Canis lupus PAK2 Non-specific serine/threonine protein kinase

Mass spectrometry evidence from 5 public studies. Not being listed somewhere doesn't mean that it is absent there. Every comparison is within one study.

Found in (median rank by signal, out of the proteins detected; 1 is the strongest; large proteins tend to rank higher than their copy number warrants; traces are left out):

MDCK cells (Canis lupus familiaris with Influenza A virus) — no. 200 of 1300 (1 study)
SI-6 cells (Canis lupus familiaris with Influenza A virus) — no. 220 of 1300 (1 study)
endothelial colony-forming cells — no. 980 of 7200 (1 study)
mammary tumor — no. 580 of 2000 (1 study)

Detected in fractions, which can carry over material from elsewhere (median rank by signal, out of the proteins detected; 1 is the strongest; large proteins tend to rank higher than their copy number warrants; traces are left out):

dog uterine stromal cells, extracellular vesicles — no. 410 of 2200 (1 study)
jejunum, mucus — no. 620 of 3500 (1 study)
distal colon, mucus — no. 930 of 3600 (1 study)
duodenum, mucus — no. 900 of 3300 (1 study)